## itgb1 (Integrin beta), Xenopus tropicalis

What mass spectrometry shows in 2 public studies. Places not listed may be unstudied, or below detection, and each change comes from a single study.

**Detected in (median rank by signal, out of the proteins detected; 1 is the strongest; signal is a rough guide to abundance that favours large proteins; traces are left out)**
  toe tip; rank 390 of 2300 (1 study)
  back skin; rank 380 of 2100 (1 study)
  toe tip with claw; rank 720 of 2100 (1 study)
  embryo; rank 710 of 1900 (1 study)

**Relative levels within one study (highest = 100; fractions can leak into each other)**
  back skin 100, toe tip 79, toe tip with claw 38

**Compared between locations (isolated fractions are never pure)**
  Xenopus tropicalis; clawed inner toe tips vs back skin: 2.6x lower (n=3)